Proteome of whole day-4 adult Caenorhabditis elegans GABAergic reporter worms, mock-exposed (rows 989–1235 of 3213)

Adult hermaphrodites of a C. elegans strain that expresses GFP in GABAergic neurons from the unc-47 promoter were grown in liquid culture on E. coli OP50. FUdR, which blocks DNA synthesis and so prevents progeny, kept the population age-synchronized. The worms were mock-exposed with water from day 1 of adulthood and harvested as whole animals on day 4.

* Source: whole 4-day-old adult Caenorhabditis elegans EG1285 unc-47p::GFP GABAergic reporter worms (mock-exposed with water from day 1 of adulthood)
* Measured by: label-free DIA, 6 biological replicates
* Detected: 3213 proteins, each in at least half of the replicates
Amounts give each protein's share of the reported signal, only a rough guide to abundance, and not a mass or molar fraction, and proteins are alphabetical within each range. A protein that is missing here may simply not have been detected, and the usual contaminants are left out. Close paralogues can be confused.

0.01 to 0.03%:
Aminopeptidase-like protein AC3.5 (AC3.5) [Q17405]; Acyl-CoA dehydrogenase family member 11 (acdh-11) [Q9XWZ2]; Fatty Acid CoA Synthetase family (acs-14) [Q19339]; Fatty Acid CoA Synthetase family (acs-17) [Q18660]; Fatty Acid CoA Synthetase family (acs-2) [O18693]; Adenylosuccinate lyase (adsl-1) [Q21774]; Protein argonaute (alg-1) [G5EES3]; Aldedh domain-containing protein (alh-7) [O02266]; FoP_duplication domain-containing protein (aly-3) [Q21559]; AMPHiphysin homolog (amph-1) [Q21004].
SUMO-activating enzyme subunit aos-1 (aos-1) [Q17820]; Xaa-Pro aminopeptidase app-1 (app-1) [O44750]; arginine kinase (argk-1) [O45518]; Arrestin_C domain-containing protein (arrd-25) [Q17624]; Actin-related protein 3 (arx-1) [Q9N4I0]; ATPase asna-1 (asna-1) [P30632]; Peptidase A1 domain-containing protein (asp-5) [O01532]; RNA helicase (B0511.6) [O61815]; BAG family molecular chaperone regulator 1 (bag-1) [O44739]; ATP synthase subunit s, mitochondrial (C05C8.1) [A6PVA5].
GAT domain-containing protein (C07A12.7) [H2KYH5]; Probable protein disulfide-isomerase A4 (C14B9.2) [P34329]; BLM10_mid domain-containing protein (C14C10.5) [N1NTN5]; Probable UDP-N-acetylglucosamine pyrophosphorylase (C36A4.4) [Q18493]; Uncharacterized protein (C46G7.2) [O02141]; Uracil phosphoribosyltransferase homolog (C47B2.2) [Q9U3L5]; Striatin domain-containing protein (cash-1) [A0A486WY88]; Coiled-coil domain-containing protein 47 (ccdc-47) [Q23382]; Cytidine deaminase (cdd-2) [Q20628]; CaDmium Responsive (cdr-4) [G5EDZ7].
Ras-related protein ced-10 (ced-10) [Q03206]; Thioredoxin domain-containing protein (CELE_D2092.4) [P91194]; Ribosome assembly factor mrt4 (CELE_F10E7.5) [Q19302]; Phosphoacetylglucosamine mutase (CELE_F21D5.1) [Q19680]; Plastocyanin-like domain-containing protein (CELE_F21D5.3) [Q19687]; EGF-like domain-containing protein (CELE_F28B4.3) [Q19853]; Aldo_ket_red domain-containing protein (CELE_F53F1.2) [P91997]; Aldo_ket_red domain-containing protein (CELE_F53F1.3) [P91998]; Ribosomal l1 domain-containing protein (CELE_F53F4.11) [Q20720]; DB domain-containing protein (CELE_F55H12.4) [P90889].
AAA domain-containing protein (CELE_F56F11.4) [Q9TZ65]; CHK domain-containing protein (CELE_F58B4.5) [Q20974]; CCHC-type domain-containing protein (CELE_K08D12.3) [Q966I7]; Growth hormone-inducible transmembrane protein (CELE_K11H12.8) [P91373]; ATP synthase subunit e, mitochondrial (CELE_R04F11.2) [Q21732]; 1,4-alpha-glucan branching enzyme (CELE_T04A8.7) [Q22137]; Ubiquitin carboxyl-terminal hydrolase 47 (CELE_T05H10.1) [Q22240]; Mitochondrial ornithine transporter 1 (CELE_T10F2.2) [Q10050]; HotDog ACOT-type domain-containing protein (CELE_T22B7.7) [Q23044]; Ribosomal protein L37 (CELE_W01D2.1) [O62388].
Succinate dehydrogenase assembly factor 4, mitochondrial (CELE_W02D3.12) [Q8MQG6]; glutamate synthase (NADH) (CELE_W07E11.1) [G5EF05]; Ribosome biogenesis protein NSA2 homolog (CELE_W09C5.1) [G5EFH0]; SH3 domain-containing protein (CELE_Y106G6H.14) [Q9U2Z5]; Retinoid-inducible serine carboxypeptidase (CELE_Y32F6A.5) [G5EDP0]; hydroxymethylglutaryl-CoA lyase (CELE_Y71G12B.10) [Q95XN1]; Coiled-coil domain-containing protein 124 (CELE_Y73E7A.1) [Q9GUM1]; Protein F37C4.5 (CELE_ZK1055.7) [O76449]; Glucosidase 2 subunit beta (CELE_ZK1307.8) [G5EC87]; DUF148 domain-containing protein (CELE_ZK822.2) [Q23614].
COesterase domain-containing protein (cest-25) [Q9BL43]; Cytochrome OXidase assembly protein (cox-5b) [P90849]; Cathepsin B-like cysteine proteinase 6 (cpr-6) [P43510]; Cathepsin Z-1 (cpz-1) [G5EGP8]; COP9 signalosome complex subunit 5 (csn-5) [P91001]; Cytochrome c domain-containing protein (cyc-1) [Q18853]; Cysteine synthase 3 (cysl-3) [O01592]; Uncharacterized protein D2005.3 (D2005.3) [Q93408]; DAF-16/FOXO Controlled, germline Tumor affecting (dct-18) [O62277]; RNA helicase (ddx-19) [Q22308].
RNA helicase (ddx-27) [Q95XM9]; DeHydrogenases, Short chain (dhs-14) [Q9N5G3]; DeHydrogenases, Short chain (dhs-9) [Q9N538]; Doa4-Independent Degradation, homologous to yeast Did2 (did-2) [Q9TXI3]; DnaJ homolog dnj-10 (dnj-10) [Q8TA83]; DNaJ domain (Prokaryotic heat shock protein) (dnj-12) [O45502]; acylaminoacyl-peptidase (dpf-5) [Q9TYX1]; Dynamin-1-like protein drp-1 (drp-1) [Q8WQC9]; Microsomal triglyceride transfer protein homolog (dsc-4) [G5ECG7]; Thymidylate kinase (dtmk-1) [Q22018].
SUI1 domain-containing protein (eif-1) [Q967F1]; Eukaryotic translation initiation factor 2 subunit 2 (eif-2beta) [Q21230]; Eukaryotic translation initiation factor 3 subunit H (eif-3.H) [O01974]; Eukaryotic translation initiation factor 3 subunit K (eif-3.K) [Q9XUP3]; AAA_12 domain-containing protein (emb-4) [Q9U1Q7]; NADPH--cytochrome P450 reductase (emb-8) [Q09590]; ER membrane protein complex subunit 2 (emc-2) [O76630]; Tr-type G domain-containing protein (erfa-3) [O45622]; Uncharacterized protein F13E6.1 (F13E6.1) [P55326]; Uncharacterized protein F32A5.4 (F32A5.4) [Q19948].
Adenylate kinase isoenzyme 1 (F38B2.4) [Q20140]; Uncharacterized protein F44E2.8 (F44E2.8) [P34438]; Mitochondrial import inner membrane translocase subunit tim-16 (F45G2.8) [O62250]; Probable phosphomannomutase (F52B11.2) [Q9XUE6]; FAM161 homolog famh-136 (famh-136) [P30629]; Fatty Acid/Retinol binding protein (far-3) [Q19478]; Delta(9)-fatty-acid desaturase fat-5 (fat-5) [G5ED44]; UDP-glucose 4-epimerase (gale-1) [Q564Q1]; Probable H/ACA ribonucleoprotein complex subunit 1-like protein (garr-1) [Q9TYK1]; Probable NADH dehydrogenase [ubiquinone] iron-sulfur protein 2, mitochondrial (gas-1) [Q93873].
Glycine cleavage system H protein (gcsh-2) [Q20634]; Globin-like protein (glb-1) [P30627]; Glyoxalase 1 (glod-4) [Q09253]; Probable N-acetylgalactosaminyltransferase 8 (gly-8) [O45293]; GMP reductase (gmpr-1) [O16294]; Guanine nucleotide-binding protein G(o) subunit alpha (goa-1) [P51875]; Aspartate aminotransferase (got-2.1) [O01804]; GRounDhog (Hedgehog-like family) (grd-14) [O02153]; Glycine Rich Secreted Protein (grsp-2) [A0A486WTM4]; Glycogen synthase kinase-3 (gsk-3) [Q9U2Q9].
Serine/threonine-protein phosphatase PP1-beta (gsp-2) [P48727]; Glutathione S-transferase 4 (gst-4) [Q21355]; Probable glutathione S-transferase 6 (gst-6) [P91252]; GYF domain-containing protein gyf-1 (gyf-1) [Q09237]; 3-hydroxyanthranilate 3,4-dioxygenase (haao-1) [Q19341]; Histidine ammonia-lyase (haly-1) [Q20502]; E3 ubiquitin-protein ligase hecd-1 (hecd-1) [V6CLA2]; Homogentisate 1,2-dioxygenase (hgo-1) [Q9Y041]; EGF-like domain-containing protein (him-4) [A0A4V0IK01]; High mobility group protein 1.2 (hmg-1.2) [Q09390].
HnRNP F homolog (hrpf-1) [Q9BIB7]; HATPase_c domain-containing protein (hsp-75) [Q2L6Y6]; Protein hsr-9 (hsr-9) [Q7JKP6]; Isoleucine--tRNA ligase, cytoplasmic (iars-1) [Q21926]; Isocitrate dehydrogenase (idhg-2) [Q95YD8]; Intermediate filament protein ifd-2 (ifd-2) [Q19782]; Intermediate filament protein ifp-1 (ifp-1) [Q09501]; ERGIC-53-like protein (ile-1) [G5EDE8]; Importin N-terminal domain-containing protein (imb-1) [Q9BIB8]; Innexin-5 (inx-5) [Q23027].
Casein kinase II subunit alpha (kin-3) [P18334]; Fatty acid-binding protein homolog 5 (lbp-5) [O01814]; Lipid droplet localized protein (ldp-1) [Q9GZE9]; Galectin (lec-9) [G5EC10]; Collagen alpha-2(IV) chain (let-2) [P17140]; Programmed cell death 11 (let-716) [Q18038]; Serine/threonine-protein phosphatase 2A catalytic subunit (let-92) [G5EGK8]; legumain (lgmn-1) [G5EBF4]; Protein lon-8 (lon-8) [G5EGH7]; Lon protease homolog, mitochondrial (lonp-1) [O44952].
NADH dehydrogenase [ubiquinone] iron-sulfur protein 4, mitochondrial (lpd-5) [Q9N4L8]; Pescadillo homolog (lpd-7) [Q95Y89]; NFU1 iron-sulfur cluster scaffold homolog, mitochondrial (lpd-8) [Q21915]; LRRCT domain-containing protein (lron-7) [A0A4V0IJI7]; Aminopeptidase ltah-1.1 (ltah-1.1) [G5EFT4]; Protein mago nashi homolog (mag-1) [P49029]; MAO-C-like dehydratase domain (maoc-1) [Q19058]; DNA replication licensing factor MCM2 (mcm-2) [Q9XXI9]; Mitochondrial-processing peptidase subunit beta (mppb-1) [Q23295]; 39S ribosomal protein L15, mitochondrial (mrpl-15) [Q9BPN6].
Small ribosomal subunit protein mS23 (mrps-23) [P34748]; Probable methylenetetrahydrofolate reductase (NADPH) (mthf-1) [Q17693]; Zinc metalloproteinase nas-37 (nas-37) [Q93243]; NCK (Non-Catalytic region of tyrosine Kinase) adaptor protein family (nck-1) [Q95PW9]; NADH dehydrogenase [ubiquinone] 1 beta subcomplex subunit 7 (ndub-7) [P90789]; Bis(5'-nucleosyl)-tetraphosphatase [asymmetrical] (ndx-4) [Q9U2M7]; NEPrilysin metallopeptidase family (nep-22) [Q22763]; Non-specific lipid-transfer protein-like 1 (nlt-1) [Q23655]; Nuclear pore complex protein Nup98-Nup96 (npp-10) [G5EEH9]; Nuclear Pore complex Protein (npp-21) [A0A486WX27].
Nicalin (nra-2) [A5JYX8]; Nicotinic receptor-associated protein 4 (nra-4) [H2KYE0]; Nematode Specific Peptide family (nspg-9) [O17954]; tRNA (cytosine(34)-C(5))-methyltransferase (nsun-2) [Q9BL15]; NADH dehydrogenase [ubiquinone] 1 alpha subcomplex assembly factor 3 (nuaf-3) [B2MZC3]; Nuclear RNA export factor 1 (nxf-1) [Q9XVS7]; Polyadenylate-binding protein (pab-2) [Q19579]; Probable multifunctional protein ADE2 (paic-1) [Q10457]; Proteasome subunit alpha type-4 (pas-3) [Q9N599]; Integrin-linked protein kinase homolog pat-4 (pat-4) [Q9TZC4].
Proteasome subunit pbs-5 (pbs-5) [Q9XUV0]; Putative choline-phosphate cytidylyltransferase (pcyt-1) [P49583]; MYND-type domain-containing protein (pdcd-2) [Q21826]; Prefoldin subunit 2 (pfd-2) [Q9N5M2]; PLaSTin (Actin bundling protein) homolog (plst-1) [U4PBU8]; Serine/threonine-protein phosphatase 5 (pph-5) [Q9NES8]; Protein phosphatase ppm-1.A (ppm-1.A) [Q19775]; Serine/threonine-protein phosphatase 2A regulatory subunit pptr-1 (pptr-1) [O18178]; Prion-like-(Q/N-rich)-domain-bearing protein (pqn-27) [H2L2J5]; Prion-like-(Q/N-rich)-domain-bearing protein (pqn-53) [Q21793].
Pre-mRNA-processing factor 6 (prp-6) [Q9GRZ2]; PUD1_2 domain-containing protein (pud-1.2) [G5EET8]; Pumilio domain-containing protein 12 (puf-12) [Q09622]; RAB family (rab-8) [G5EFC1]; Ras-related protein Rap-1 (rap-1) [Q18246]; Probable arginine--tRNA ligase, cytoplasmic (rars-1) [Q19825]; AAA domain-containing protein (rfc-2) [O44175]; Ras-like GTP-binding protein rhoA (rho-1) [Q22038]; 60S acidic ribosomal protein P2 (rla-2) [Q9U1X9]; RNP (RRM RNA binding domain) containing (rnp-3) [Q21323].
RRM domain-containing protein (rnp-5) [Q21155]; U1 small nuclear ribonucleoprotein 70 kDa (rnp-7) [Q09584]; Ribonucleoside-diphosphate reductase small chain (rnr-2) [P42170]; RNA-binding protein RO60 (rop-1) [Q27274]; RPOLD domain-containing protein (rpac-40) [Q9UAY9]; DNA-directed RNA polymerase II subunit rpb-9 (rpb-9) [Q965S0]; Large ribosomal subunit protein uL24 (rpl-26) [Q19869]; PCI domain-containing protein (rpn-5) [Q19324]; Ribosome biogenesis regulatory protein homolog (rrsr-1) [Q9XVT0]; BUB1 N-terminal domain-containing protein (san-1) [O02053].
Succinate dehydrogenase [ubiquinone] flavoprotein subunit, mitochondrial (sdha-2) [O44954]; Protein phosphatase 1 regulatory subunit SDS22 homolog (sds-22) [P45969]; Protein transport protein SEC23 (sec-23) [Q9U2Z1]; Yeast SEC homolog (sec-24.1) [Q19371]; Surfeit locus protein 4 homolog (sft-4) [Q18864]; Skp1-related protein (skr-1) [G5ECU1]; AFG3-like protein spg-7 (spg-7) [Q9N3T5]; Saposin B-type domain-containing protein (spp-14) [Q2XN18]; Serine palmitoyltransferase 1 (sptl-1) [P91079]; Pyr_redox_2 domain-containing protein (sqrd-1) [C6KRP5].
UDP-glucose 6-dehydrogenase (sqv-4) [Q19905]; Signal recognition particle subunit SRP68 (srpa-68) [Q20822]; Stomatin-1 (sto-1) [Q19200]; Dolichyl-diphosphooligosaccharide--protein glycosyltransferase subunit stt-3 (stt-3) [P46975]; Protein SUP-1 (sup-1) [Q9XWU2]; SANT domain-containing protein (swsn-1) [G5EF87]; Uncharacterized protein T05H10.4 (T05H10.4) [Q09348]; Transforming acid coiled-coil-containing protein 1 (tac-1) [G5ECG0]; Tubulin-specific chaperone A (tbca-1) [Q95XR1]; Protein tfg-1 (tfg-1) [Q9U1W1].
Talin (tln-1) [G5EGK1]; GOLD domain-containing protein (tmed-4) [Q9U1Z4]; TPX2 (Targeting Protein for Xenopus Klp2)-Like (tpxl-1) [G5EDE7]; Transthyretin-like protein 46 (ttr-46) [Q22285]; TransThyretin-Related family domain (ttr-47) [O61977]; Elongation factor Tu, mitochondrial (tufm-2) [G5EDF5]; Ubiquitin-like modifier-activating enzyme 5 (uba-5) [P91430]; E2 ubiquitin-conjugating enzyme (ubc-20) [Q9TZ69]; Ubiquitin fusion degradation protein 1 homolog (ufd-1) [Q19584]; UDP-glucuronosyltransferase (ugt-62) [Q21603].
Protein unc-112 (unc-112) [Q18685]; Septin-type G domain-containing protein (unc-61) [Q8I4C9]; Muscle M-line assembly protein unc-89 (unc-89) [O01761]; LIM domain-containing protein unc-95 (unc-95) [Q9NEZ5]; Ubiquitin carboxyl-terminal hydrolase 14 (usp-14) [Q17361]; V-type proton ATPase subunit D (vha-14) [P34462]; Related to yeast Vacuolar Protein Sorting factor (vps-2) [Q9U2F6]; Vacuolar protein sorting-associated protein 29 (vps-29) [Q86D99]; vesicle-fusing ATPase (vps-4) [Q9BL83]; Enoyl-[acyl-carrier-protein] reductase, mitochondrial (W09H1.5) [O45903].
tRNA (guanine-N(7)-)-methyltransferase non-catalytic subunit (wdr-4) [Q23232]; Exportin-2 (xpo-2) [Q965V4]; 5'-3' exoribonuclease 2 homolog (xrn-2) [Q9U299]; L-2-hydroxyglutarate dehydrogenase, mitochondrial (Y45G12B.3) [Q9N4Z0]; Putative 6-phosphogluconolactonase (Y57G11C.3) [O18229]; Uncharacterized protein ZK1073.1 (ZK1073.1) [O02485]; Protein BCCIP homolog (ZK1127.4) [Q23402].